# Mpv17l Mpv17-like protein in Mus musculus [Q99MS3]

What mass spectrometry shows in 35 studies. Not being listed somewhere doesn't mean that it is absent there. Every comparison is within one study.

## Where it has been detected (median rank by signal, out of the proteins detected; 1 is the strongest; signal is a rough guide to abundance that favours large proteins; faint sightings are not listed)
- kidney tubules [rank 800 of 6100 (2 studies, 580 to 1000)]
- kidney [rank 1300 of 4500 (15 studies, middle half 840 to 2000)]
- brain [rank 3800 of 6600 (5 studies, 2900 to 4000)]
- prefrontal cortex [rank 3700 of 6200 (1 study)]
- pancreas [rank 4500 of 7400 (2 studies, 3600 to 5400)]
- striatum [rank 5600 of 8800 (1 study)]
- primary neurons [rank 5800 of 9200 (1 study)]
- thalamus [rank 6100 of 8800 (1 study)]

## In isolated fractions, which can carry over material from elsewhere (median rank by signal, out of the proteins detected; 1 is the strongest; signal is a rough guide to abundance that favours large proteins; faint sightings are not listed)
- hippocampus, synaptosomes [rank 2400 of 8100 (1 study)]

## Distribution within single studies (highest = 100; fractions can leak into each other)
- kidney 100, liver 17, brain 13
- kidney 100, liver 8, brain 8

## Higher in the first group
- 4 weeks vs 1 week of age — brain of C57BL/6J mice — 3.5-fold (n=9)
- 4 weeks vs 1 week of age — kidney of C57BL/6J mice — quantified only in 4 weeks (n=10)
- NPLC0393 vs no NPLC0393, both with CCl4 — liver of male C57BL/6 mice — 2.8-fold (n=3)

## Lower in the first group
- wild-type C. rodentium-attached cells (6 dpi) vs uninfected — EpCAM+ colonic epithelial cells sorted from distal colon of C57BL/6 mice — 1.4-fold (n=3)
- CMTR1 conditional knockout (Emx1-Cre) vs wild type — hippocampus of 10-week-old male mice — 1.6-fold (n=4)
- unilateral ureteral obstruction vs sham operation — kidney of adult mice — 11-fold (n=5)
- liver-specific Uox knockout vs control — kidney of mice with hepatocyte-specific Uox deletion and control mice — 1.7-fold (n=6)
- CCl4 vs olive oil control — liver of male C57BL/6 mice — 2-fold (n=3)
- HPRT1 DsiRNA lipid nanoparticles vs no lipid nanoparticles, LDLR knockout — liver of mice — 2.6-fold (n=3)
- hepatocyte Tsc1 knockout vs wild type — livers of adult female mice after 24 h fasting — 1.3-fold (n=4)
- hepatocyte Tsc1 knockout with RagA GTP vs wild type — livers of adult female mice after 24 h fasting — 1.8-fold (n=4)

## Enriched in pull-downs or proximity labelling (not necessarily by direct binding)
- PSD95 intrabody-TurboID vs control TurboID — biotinylated proteins captured from hippocampal CA1 pyramidal neurons of mice — 2.5-fold (n=4)
- photocatalyst CAT-S labeling vs no-catalyst control — streptavidin pull-downs of mitochondrial proximity-labeled proteins from dissociated kidney cells of healthy C57BL/6 mice — 4-fold (n=3)

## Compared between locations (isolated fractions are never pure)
- kidney vs brain — Mus musculus — 7.6-fold higher (n=2)
- kidney vs brain — Mus musculus — 13-fold higher (n=2)
- kidney vs liver, ZT10 — Mus musculus nuclear extract — 21-fold higher (n=3)
- lung vs kidney — Mus musculus — quantified only in kidney (n=3)